# Oryza sativa FTSH8 (ATP-dependent zinc metalloprotease FTSH 8, mitochondrial)

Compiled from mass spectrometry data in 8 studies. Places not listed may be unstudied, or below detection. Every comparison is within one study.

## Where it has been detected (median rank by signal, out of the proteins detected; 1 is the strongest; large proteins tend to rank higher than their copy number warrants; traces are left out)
- leaf (Oryza sativa with Magnaporthe oryzae) [#680 of 2300 (1 study)]
- leaf [#1200 of 6200 (5 studies, 690 to 2500)]
- anther [#1100 of 1600 (1 study)]
- shoot [#2400 of 4300 (1 study)]
- seed [#3000 of 6000 (1 study)]
- seedling [#2600 of 4200 (1 study)]
- shoot (Oryza sativa with Rhizoctonia solani) [#2700 of 4300 (1 study)]

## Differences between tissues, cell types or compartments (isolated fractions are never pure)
- seed vs leaf — Oryza sativa — 2.1× lower (n=3)